**RPL36AA Large ribosomal subunit protein eL42z/eL42y, Arabidopsis thaliana**

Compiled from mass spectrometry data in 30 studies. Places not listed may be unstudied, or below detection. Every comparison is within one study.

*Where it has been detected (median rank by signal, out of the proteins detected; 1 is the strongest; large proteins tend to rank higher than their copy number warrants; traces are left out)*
embryo | no. 200 of 1900 (1 study)
whole plant | no. 380 of 4600 (3 studies, 230 to 710)
mature pollen | no. 540 of 3700 (1 study)
seedling | no. 1200 of 4400 (8 studies, middle half 370 to 2000)
root | no. 1900 of 6600 (5 studies, 580 to 4300)
cell suspension culture | no. 1800 of 4800 (1 study)
seed | no. 2400 of 7800 (1 study)
leaf | no. 2100 of 4000 (2 studies, 1600 to 2600)
shoot | no. 2200 of 4400 (3 studies, 560 to 2600)

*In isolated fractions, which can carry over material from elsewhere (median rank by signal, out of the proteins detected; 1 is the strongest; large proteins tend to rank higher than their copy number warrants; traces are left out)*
seed, monosomes | no. 490 of 6300 (1 study)
inflorescence, nuclei-enriched extract | no. 570 of 3200 (1 study)

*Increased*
leaves of 28-day-old Arabidopsis thaliana plants; pNHP1 line vs wild type: 6-fold (n=3)
leaves of 28-day-old Arabidopsis thaliana plants; pNHP2 line vs wild type: 7.6-fold (n=3)

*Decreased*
apoplastic fluid from leaves of Arabidopsis thaliana; Albugo candida Nc2 infection (10 days) vs uninfected: 4.3-fold (n=3)
seeds of Arabidopsis thaliana accession Cvi-0 vs seeds of Arabidopsis thaliana accession Col-0; Cvi-0 vs Col-0, imbibed seeds, monosomal fraction: 9.3-fold (n=3)

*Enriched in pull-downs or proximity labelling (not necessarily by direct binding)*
anti-GFP pull-downs from nuclear extracts of induced inflorescences of Arabidopsis thaliana pSPL:SPL-GFP pAP1:AP1-GR ap1 cal plants at 9 days after induction vs nuclear extracts of induced inflorescences of Arabidopsis thaliana pSPL:SPL-GFP pAP1:AP1-GR ap1 cal plants at 9 days after induction; SPL-GFP anti-GFP pull-down vs input: 4.5-fold (n=4)
streptavidin pull-downs from roots of Arabidopsis thaliana seedlings fed biotin; CASP1-TurboID vs cytosolic TurboID: 13-fold (n=3)
immunoprecipitates from mitochondria-enriched fractions of Arabidopsis thaliana seedlings; RPL18 pull-down vs Col-0 control: quantified only in RPL18 IP (n=2)
streptavidin pull-downs from one-week-old Arabidopsis thaliana seedlings; CRWN1-TurboID pull-down vs wild-type control: 2.3-fold (n=3)